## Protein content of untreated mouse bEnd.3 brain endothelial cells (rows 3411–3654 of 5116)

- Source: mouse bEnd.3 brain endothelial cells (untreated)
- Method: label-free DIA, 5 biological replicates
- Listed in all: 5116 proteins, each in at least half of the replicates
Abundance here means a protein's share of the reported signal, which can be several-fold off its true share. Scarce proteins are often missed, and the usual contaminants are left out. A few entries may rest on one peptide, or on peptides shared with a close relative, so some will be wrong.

3411. Protein HGH1 homolog (Hgh1) [Q8C3I8] | 28 ppm
3412. Ubiquitin carboxyl-terminal hydrolase 8 (Usp8) [Q80U87] | 28 ppm
3413. E3 ubiquitin-protein ligase RNF114 (Rnf114) [Q9ET26] | 28 ppm
3414. Transmembrane protein 168 (Tmem168) [Q91VX9] | 28 ppm
3415. General transcription factor IIE subunit 2 (Gtf2e2) [Q9D902] | 28 ppm
3416. Arginyl-tRNA--protein transferase 1 (Ate1) [Q9Z2A5] | 28 ppm
3417. Induced myeloid leukemia cell differentiation protein Mcl-1 homolog (Mcl1) [P97287] | 28 ppm
3418. Ephrin-B2 (Efnb2) [P52800] | 28 ppm
3419. Farnesyl pyrophosphate synthase (Fdps) [Q920E5] | 28 ppm
3420. Sec1 family domain-containing protein 2 (Scfd2) [Q8BTY8] | 28 ppm
3421. RNA demethylase ALKBH5 (Alkbh5) [Q3TSG4] | 28 ppm
3422. UPF0598 protein C8orf82 homolog (Q8VE95) | 28 ppm
3423. Ferritin heavy chain (Fth1) [P09528] | 28 ppm
3424. Nuclear pore complex protein Nup107 (Nup107) [Q8BH74] | 28 ppm
3425. Glutathione S-transferase Mu 5 (Gstm5) [P48774] | 28 ppm
3426. UDP-galactose translocator (Slc35a2) [Q9R0M8] | 28 ppm
3427. CWF19-like protein 1 (Cwf19l1) [Q8CI33] | 28 ppm
3428. RNA polymerase-associated protein CTR9 homolog (Ctr9) [Q62018] | 28 ppm
3429. Scavenger receptor class B member 1 (Scarb1) [Q61009] | 28 ppm
3430. Cleavage and polyadenylation specificity factor subunit 2 (Cpsf2) [O35218] | 28 ppm
3431. U8 snoRNA-decapping enzyme (Nudt16) [Q6P3D0] | 28 ppm
3432. Host cell factor 2 (Hcfc2) [Q9D968] | 28 ppm
3433. E3 ubiquitin-protein ligase RNF126 (Rnf126) [Q91YL2] | 28 ppm
3434. Serine protease HTRA1 (Htra1) [Q9R118] | 28 ppm
3435. DnaJ homolog subfamily C member 8 (Dnajc8) [Q6NZB0] | 28 ppm
3436. Protein PRRC2A (Prrc2a) [Q7TSC1] | 28 ppm
3437. DCN1-like protein 1 (Dcun1d1) [Q9QZ73] | 28 ppm
3438. Sphingosine-1-phosphate lyase 1 (Sgpl1) [Q8R0X7] | 28 ppm
3439. 60S ribosome subunit biogenesis protein NIP7 homolog (Nip7) [Q9CXK8] | 28 ppm
3440. Wings apart-like protein homolog (Wapl) [Q65Z40] | 28 ppm
3441. Protein Njmu-R1 (Q9CYI0) | 28 ppm
3442. Ephrin type-A receptor 2 (Epha2) [Q03145] | 28 ppm
3443. Endoplasmic reticulum mannosyl-oligosaccharide 1,2-alpha-mannosidase (Man1b1) [A2AJ15] | 28 ppm
3444. [Pyruvate dehydrogenase (acetyl-transferring)] kinase isozyme 1, mitochondrial (Pdk1) [Q8BFP9] | 28 ppm
3445. Large ribosomal subunit protein mL53 (Mrpl53) [Q9D1H8] | 28 ppm
3446. Succinate dehydrogenase [ubiquinone] cytochrome b small subunit, mitochondrial (Sdhd) [Q9CXV1] | 28 ppm
3447. Transmembrane protein 245 (Tmem245) [B1AZA5] | 28 ppm
3448. Erlin-1 (Erlin1) [Q91X78] | 28 ppm
3449. FHF complex subunit HOOK interacting protein 2A (Fhip2a) [Q8CDM8] | 27 ppm
3450. FK506-binding protein 15 (Fkbp15) [Q6P9Q6] | 27 ppm
3451. Mitogen-activated protein kinase kinase kinase kinase 2 (Map4k2) [Q61161] | 27 ppm
3452. Phosphatidylinositol 3-kinase catalytic subunit type 3 (Pik3c3) [Q6PF93] | 27 ppm
3453. Translation initiation factor eIF2B subunit alpha (Eif2b1) [Q99LC8] | 27 ppm
3454. StAR-related lipid transfer protein 5 (Stard5) [Q9EPQ7] | 27 ppm
3455. Acyl-coenzyme A thioesterase 8 (Acot8) [P58137] | 27 ppm
3456. Nucleolar protein 6 (Nol6) [Q8R5K4] | 27 ppm
3457. FMR1-interacting protein NUFIP2 (Nufip2) [Q5F2E7] | 27 ppm
3458. DNA polymerase alpha catalytic subunit (Pola1) [P33609] | 27 ppm
3459. Transmembrane protein 70, mitochondrial (Tmem70) [Q921N7] | 27 ppm
3460. tRNA (adenine(58)-N(1))-methyltransferase catalytic subunit TRMT61A (Trmt61a) [Q80XC2] | 27 ppm
3461. WD repeat-containing protein 13 (Wdr13) [Q91V09] | 27 ppm
3462. E3 ubiquitin-protein ligase BRE1A (Rnf20) [Q5DTM8] | 27 ppm
3463. PIH1 domain-containing protein 1 (Pih1d1) [Q9CQJ2] | 27 ppm
3464. E3 ubiquitin-protein ligase BRE1B (Rnf40) [Q3U319] | 27 ppm
3465. Kinesin-like protein KIF11 (Kif11) [Q6P9P6] | 27 ppm
3466. Trafficking protein particle complex subunit 2 (Trappc2) [Q9CQP2] | 27 ppm
3467. Zinc finger SWIM domain-containing protein 8 (Zswim8) [Q3UHH1] | 27 ppm
3468. Tripartite motif-containing protein 3 (Trim3) [Q9R1R2] | 27 ppm
3469. 5'-3' exoribonuclease 1 (Xrn1) [P97789] | 27 ppm
3470. Plexin-A2 (Plxna2) [P70207] | 27 ppm
3471. Uracil phosphoribosyltransferase homolog (Uprt) [B1AVZ0] | 27 ppm
3472. Ubiquitin carboxyl-terminal hydrolase 19 (Usp19) [Q3UJD6] | 27 ppm
3473. Zinc transporter SLC39A7 (Slc39a7) [Q31125] | 27 ppm
3474. Adenine nucleotide translocase lysine N-methyltransferase (Antkmt) [Q501J2] | 27 ppm
3475. Adhesion G protein-coupled receptor L4 (Adgrl4) [Q923X1] | 27 ppm
3476. Tenascin (Tnc) [Q80YX1] | 27 ppm
3477. Regulator of MON1-CCZ1 complex (Rmc1) [Q8VC42] | 27 ppm
3478. Protein PRRC2B (Prrc2b) [Q7TPM1] | 27 ppm
3479. RNA-binding protein 4B (Rbm4b) [Q8VE92] | 27 ppm
3480. Iron-sulfur clusters transporter ABCB7, mitochondrial (Abcb7) [Q61102] | 27 ppm
3481. Syntaxin-16 (Stx16) [Q8BVI5] | 27 ppm
3482. DNA excision repair protein ERCC-6-like (Ercc6l) [Q8BHK9] | 27 ppm
3483. Chromobox protein homolog 1 (Cbx1) [P83917] | 27 ppm
3484. Tudor-interacting repair regulator protein (Nudt16l1) [Q8VHN8] | 27 ppm
3485. Mitochondrial inner membrane m-AAA protease component AFG3L1 (Afg3l1) [Q920A7] | 27 ppm
3486. Ras-related protein Rab-4A (Rab4a) [P56371] | 27 ppm
3487. 5'-AMP-activated protein kinase subunit gamma-2 (Prkag2) [Q91WG5] | 27 ppm
3488. Homeobox protein Hox-D8 (Hoxd8) [P23463] | 27 ppm
3489. E3 ubiquitin-protein transferase MAEA (Maea) [Q4VC33] | 27 ppm
3490. Rap guanine nucleotide exchange factor 2 (Rapgef2) [Q8CHG7] | 27 ppm
3491. Neuroguidin (Ngdn) [Q9DB96] | 27 ppm
3492. Dedicator of cytokinesis protein 8 (Dock8) [Q8C147] | 27 ppm
3493. Renin receptor (Atp6ap2) [Q9CYN9] | 27 ppm
3494. Integrator complex subunit 10 (Ints10) [Q8K2A7] | 27 ppm
3495. Phosphoglucomutase-like protein 5 (Pgm5) [Q8BZF8] | 27 ppm
3496. mRNA decay activator protein ZFP36L2 (Zfp36l2) [P23949] | 27 ppm
3497. Talin-2 (Tln2) [Q71LX4] | 27 ppm
3498. T-cell immunomodulatory protein (Itfg1) [Q99KW9] | 27 ppm
3499. Coagulation factor VIII (F8) [Q06194] | 27 ppm
3500. Vesicle transport protein SFT2B (Sft2d2) [Q8VD57] | 27 ppm
3501. Peroxisomal coenzyme A diphosphatase NUDT7 (Nudt7) [Q99P30] | 27 ppm
3502. Coiled-coil and C2 domain-containing protein 1B (Cc2d1b) [Q8BRN9] | 27 ppm
3503. Divergent protein kinase domain 2B (Dipk2b) [Q8C3I9] | 27 ppm
3504. Nuclear receptor corepressor 2 (Ncor2) [Q9WU42] | 27 ppm
3505. Coiled-coil domain-containing protein 134 (Ccdc134) [Q8C7V8] | 27 ppm
3506. EARP and GARP complex-interacting protein 1 (Eipr1) [Q8K0G5] | 27 ppm
3507. FAD-linked sulfhydryl oxidase ALR (Gfer) [P56213] | 27 ppm
3508. Formin-binding protein 1 (Fnbp1) [Q80TY0] | 27 ppm
3509. Legumain (Lgmn) [O89017] | 27 ppm
3510. V-type immunoglobulin domain-containing suppressor of T-cell activation (Vsir) [Q9D659] | 27 ppm
3511. Syntaxin-binding protein 2 (Stxbp2) [Q64324] | 27 ppm
3512. Fas apoptotic inhibitory molecule 1 (Faim) [Q9WUD8] | 26 ppm
3513. Tumor protein p63-regulated gene 1-like protein (Tprg1l) [Q9DBS2] | 26 ppm
3514. Translation initiation factor IF-2, mitochondrial (Mtif2) [Q91YJ5] | 26 ppm
3515. Spermatogenesis-defective protein 39 homolog (Vipas39) [Q8BGQ1] | 26 ppm
3516. Fatty acid CoA ligase Acsl3 (Acsl3) [Q9CZW4] | 26 ppm
3517. Girdin (Ccdc88a) [Q5SNZ0] | 26 ppm
3518. Large ribosomal subunit protein mL64 (Gadd45gip1) [Q9CR59] | 26 ppm
3519. Telomerase RNA component interacting RNase (Trir) [Q9D735] | 26 ppm
3520. Protein Hikeshi (Hikeshi) [Q9DD02] | 26 ppm
3521. F-BAR domain only protein 2 (Fcho2) [Q3UQN2] | 26 ppm
3522. RAB11-binding protein RELCH (Relch) [Q148V7] | 26 ppm
3523. Glutathione S-transferase LANCL1 (Lancl1) [O89112] | 26 ppm
3524. Endoplasmic reticulum lectin 1 (Erlec1) [Q8VEH8] | 26 ppm
3525. Leucine-rich repeat and calponin homology domain-containing protein 4 (Lrch4) [Q921G6] | 26 ppm
3526. Inositol polyphosphate-4-phosphatase type I A (Inpp4a) [Q9EPW0] | 26 ppm
3527. 2',3'-cyclic-nucleotide 3'-phosphodiesterase (Cnp) [P16330] | 26 ppm
3528. Guanylate-binding protein 1 (Gbp1) [Q01514] | 26 ppm
3529. Phosphatidylserine synthase 1 (Ptdss1) [Q99LH2] | 26 ppm
3530. Glucocorticoid receptor (Nr3c1) [P06537] | 26 ppm
3531. Mitochondrial pyruvate carrier 1 (Mpc1) [P63030] | 26 ppm
3532. Trans-Golgi network integral membrane protein 1 (Tgoln1) [Q62313] | 26 ppm
3533. Merlin (Nf2) [P46662] | 26 ppm
3534. Syntaxin-4 (Stx4) [P70452] | 26 ppm
3535. Cerebral cavernous malformations 2 protein-like (Ccm2l) [Q8VCC6] | 26 ppm
3536. AKT-interacting protein (Aktip) [Q64362] | 26 ppm
3537. Tetratricopeptide repeat protein 28 (Ttc28) [Q80XJ3] | 26 ppm
3538. EKC/KEOPS complex subunit Tp53rkb (Tp53rkb) [Q99PW4] | 26 ppm
3539. Eukaryotic translation elongation factor 1 epsilon-1 (Eef1e1) [Q9D1M4] | 26 ppm
3540. FERM domain-containing protein 4A (Frmd4a) [Q8BIE6] | 26 ppm
3541. Myotubularin (Mtm1) [Q9Z2C5] | 26 ppm
3542. Cytospin-B (Specc1) [Q5SXY1] | 26 ppm
3543. Lariat debranching enzyme (Dbr1) [Q923B1] | 26 ppm
3544. CGG triplet repeat-binding protein 1 (Cggbp1) [Q8BHG9] | 26 ppm
3545. Protein PML (Pml) [Q60953] | 26 ppm
3546. CD9 antigen (Cd9) [P40240] | 26 ppm
3547. Centrosomal protein of 170 kDa (Cep170) [Q6A065] | 26 ppm
3548. Paired amphipathic helix protein Sin3a (Sin3a) [Q60520] | 26 ppm
3549. Serine/threonine-protein kinase mTOR (Mtor) [Q9JLN9] | 26 ppm
3550. GTPase IMAP family member 5 (Gimap5) [Q8BWF2] | 26 ppm
3551. Alpha-ketoglutarate-dependent dioxygenase alkB homolog 3 (Alkbh3) [Q8K1E6] | 26 ppm
3552. Protein ZNRD2 (Znrd2) [P56873] | 26 ppm
3553. Methyltransferase-like 26 (Mettl26) [Q9DCS2] | 26 ppm
3554. Sarcosine dehydrogenase, mitochondrial (Sardh) [Q99LB7] | 26 ppm
3555. Proton-activated chloride channel (Pacc1) [Q9D771] | 26 ppm
3556. DNA primase small subunit (Prim1) [P20664] | 26 ppm
3557. Peroxisomal N(1)-acetyl-spermine/spermidine oxidase (Paox) [Q8C0L6] | 26 ppm
3558. Inhibitor of nuclear factor kappa-B kinase-interacting protein (Ikbip) [Q9DBZ1] | 26 ppm
3559. NFX1-type zinc finger-containing protein 1 (Znfx1) [Q8R151] | 26 ppm
3560. Gamma-tubulin complex component 3 (Tubgcp3) [P58854] | 26 ppm
3561. Geranylgeranyl transferase type-2 subunit beta (Rabggtb) [P53612] | 26 ppm
3562. Macrosialin (Cd68) [P31996] | 26 ppm
3563. Ubiquitin-related modifier 1 (Urm1) [Q9D2P4] | 26 ppm
3564. Conserved oligomeric Golgi complex subunit 4 (Cog4) [Q8R1U1] | 26 ppm
3565. Ubiquinol-cytochrome-c reductase complex assembly factor 3 (Uqcc3) [Q8K2T4] | 26 ppm
3566. YTH domain-containing family protein 2 (Ythdf2) [Q91YT7] | 25 ppm
3567. Phosphomannomutase 1 (Pmm1) [O35621] | 25 ppm
3568. Threonylcarbamoyl-AMP synthase (Yrdc) [Q3U5F4] | 25 ppm
3569. DNA-directed RNA polymerase II subunit RPB9 (Polr2i) [P60898] | 25 ppm
3570. Interferon regulatory factor 2-binding protein 2 (Irf2bp2) [E9Q1P8] | 25 ppm
3571. Death domain-containing membrane protein NRADD (Nradd) [Q8CJ26] | 25 ppm
3572. Disks large-associated protein 5 (Dlgap5) [Q8K4R9] | 25 ppm
3573. Ethanolamine kinase 1 (Etnk1) [Q9D4V0] | 25 ppm
3574. Elongator complex protein 5 (Elp5) [Q99L85] | 25 ppm
3575. N-acylneuraminate-9-phosphatase (Nanp) [Q9CPT3] | 25 ppm
3576. Fractalkine (Cx3cl1) [O35188] | 25 ppm
3577. Dynein light chain Tctex-type 3 (Dynlt3) [P56387] | 25 ppm
3578. Ubiquitin domain-containing protein 1 (Ubtd1) [Q91WB7] | 25 ppm
3579. Tetratricopeptide repeat protein 27 (Ttc27) [Q8CD92] | 25 ppm
3580. 6-pyruvoyl tetrahydrobiopterin synthase (Pts) [Q9R1Z7] | 25 ppm
3581. Abl interactor 2 (Abi2) [P62484] | 25 ppm
3582. Sphingomyelin phosphodiesterase (Smpd1) [Q04519] | 25 ppm
3583. Cyclin-K (Ccnk) [O88874] | 25 ppm
3584. Echinoderm microtubule-associated protein-like 1 (Eml1) [Q05BC3] | 25 ppm
3585. mRNA turnover protein 4 homolog (Mrto4) [Q9D0I8] | 25 ppm
3586. Prolyl-tRNA synthetase associated domain-containing protein 1 (Prorsd1) [Q9D820] | 25 ppm
3587. Dynein light chain Tctex-type 1 (Dynlt1) [P51807] | 25 ppm
3588. Dynein light chain 2, cytoplasmic (Dynll2) [Q9D0M5] | 25 ppm
3589. BTB/POZ domain-containing protein KCTD5 (Kctd5) [Q8VC57] | 25 ppm
3590. Cleavage stimulation factor subunit 1 (Cstf1) [Q99LC2] | 25 ppm
3591. Mothers against decapentaplegic homolog 1 (Smad1) [P70340] | 25 ppm
3592. Melanoma-associated antigen D1 (Maged1) [Q9QYH6] | 25 ppm
3593. Polycomb protein EED (Eed) [Q921E6] | 25 ppm
3594. Dehydrodolichyl diphosphate synthase complex subunit Nus1 (Nus1) [Q99LJ8] | 25 ppm
3595. BET1 homolog (Bet1) [O35623] | 25 ppm
3596. Peptidyl-prolyl cis-trans isomerase FKBP7 (Fkbp7) [O54998] | 25 ppm
3597. Signal transducer and activator of transcription 5A (Stat5a) [P42230] | 25 ppm
3598. Lipid scramblase CLPTM1L (Clptm1l) [Q8BXA5] | 25 ppm
3599. Transmembrane 6 superfamily member 1 (Tm6sf1) [P58749] | 25 ppm
3600. Periodic tryptophan protein 1 homolog (Pwp1) [Q99LL5] | 25 ppm
3601. HEAT repeat-containing protein 5A (Heatr5a) [Q5PRF0] | 25 ppm
3602. ADP-ribosylation factor-like protein 6 (Arl6) [O88848] | 25 ppm
3603. Probable ATP-dependent RNA helicase DDX20 (Ddx20) [Q9JJY4] | 25 ppm
3604. Integrator complex subunit 11 (Ints11) [Q9CWS4] | 25 ppm
3605. Transcription initiation factor TFIID subunit 9B (Taf9b/Taf9) [Q6NZA9] | 25 ppm
3606. U6 snRNA-associated Sm-like protein LSm1 (Lsm1) [Q8VC85] | 25 ppm
3607. Protein GPR107 (Gpr107) [Q8BUV8] | 25 ppm
3608. Small ribosomal subunit protein mS26 (Mrps26) [Q80ZS3] | 25 ppm
3609. Zinc finger Ran-binding domain-containing protein 2 (Zranb2) [Q9R020] | 25 ppm
3610. Carbohydrate sulfotransferase 14 (Chst14) [Q80V53] | 25 ppm
3611. Peroxisomal membrane protein 11B (Pex11b) [Q9Z210] | 25 ppm
3612. Death-associated protein kinase 2 (Dapk2) [Q8VDF3] | 25 ppm
3613. Maspardin (Spg21) [Q9CQC8] | 25 ppm
3614. Ribonuclease H2 subunit B (Rnaseh2b) [Q80ZV0] | 25 ppm
3615. Rho guanine nucleotide exchange factor 5 (Arhgef5) [E9Q7D5] | 25 ppm
3616. E3 ubiquitin-protein ligase ZNF598 (Znf598) [Q80YR4] | 25 ppm
3617. Mitochondrial fission regulator 1-like (Mtfr1l) [Q9CWE0] | 25 ppm
3618. Splicing factor 3B subunit 5 (Sf3b5) [Q923D4] | 25 ppm
3619. DNA primase large subunit (Prim2) [P33610] | 25 ppm
3620. Damage-control phosphatase ARMT1 (Armt1) [A6H630] | 25 ppm
3621. Anaphase-promoting complex subunit CDC26 (Cdc26) [Q99JP4] | 25 ppm
3622. DNA-directed RNA polymerase II subunit RPB2 (Polr2b) [Q8CFI7] | 25 ppm
3623. Coiled-coil domain-containing protein 85C (Ccdc85c) [E9Q6B2] | 25 ppm
3624. Endoribonuclease Dicer (Dicer1) [Q8R418] | 25 ppm
3625. Coiled-coil domain-containing protein 50 (Ccdc50) [Q810U5] | 25 ppm
3626. Glutaryl-CoA dehydrogenase, mitochondrial (Gcdh) [Q60759] | 25 ppm
3627. Ubiquitin-like protein 7 (Ubl7) [Q91W67] | 25 ppm
3628. Nuclear receptor coactivator 5 (Ncoa5) [Q91W39] | 25 ppm
3629. Differentially expressed in FDCP 6 (Def6) [Q8C2K1] | 25 ppm
3630. 60S ribosomal export protein NMD3 (Nmd3) [Q99L48] | 25 ppm
3631. Iron-sulfur cluster assembly 1 homolog, mitochondrial (Isca1) [Q9D924] | 25 ppm
3632. WD repeat domain phosphoinositide-interacting protein 1 (Wipi1) [Q8R3E3] | 25 ppm
3633. Reticulophagy regulator 2 (Retreg2) [Q6NS82] | 25 ppm
3634. ATP synthase F(0) complex subunit 8 (Mtatp8) [P03930] | 25 ppm
3635. Treacle protein (Tcof1) [O08784] | 25 ppm
3636. Pleckstrin homology-like domain family B member 2 (Phldb2) [Q8K1N2] | 25 ppm
3637. Actin-related protein 2/3 complex subunit 1A (Arpc1a) [Q9R0Q6] | 24 ppm
3638. Selenide, water dikinase 2 (Sephs2) [P97364] | 24 ppm
3639. RCC1 and BTB domain-containing protein 2 (Rcbtb2) [Q99LJ7] | 24 ppm
3640. Protein KTI12 homolog (Kti12) [Q9D1R2] | 24 ppm
3641. SNW domain-containing protein 1 (Snw1) [Q9CSN1] | 24 ppm
3642. Sphingomyelin phosphodiesterase 4 (Smpd4) [Q6ZPR5] | 24 ppm
3643. Protein arginine N-methyltransferase 6 (Prmt6) [Q6NZB1] | 24 ppm
3644. OTU domain-containing protein 4 (Otud4) [B2RRE7] | 24 ppm
3645. DENN domain-containing protein 4C (Dennd4c) [A6H8H2] | 24 ppm
3646. Protein pelota homolog (Pelo) [Q80X73] | 24 ppm
3647. Protein spinster homolog 1 (Spns1) [Q8R0G7] | 24 ppm
3648. Swi5-dependent recombination DNA repair protein 1 homolog (Sfr1) [Q8BP27] | 24 ppm
3649. Protein tweety homolog 3 (Ttyh3) [Q6P5F7] | 24 ppm
3650. Protein HTATIP2 (Htatip2) [Q9Z2G9] | 24 ppm
3651. RNA-binding protein with multiple splicing 2 (Rbpms2) [Q8VC52] | 24 ppm
3652. Kinesin-like protein KIF3A (Kif3a) [P28741] | 24 ppm
3653. Guanine nucleotide-binding protein subunit beta-4 (Gnb4) [P29387] | 24 ppm
3654. Histone PARylation factor 1 (Hpf1) [Q8CFE2] | 24 ppm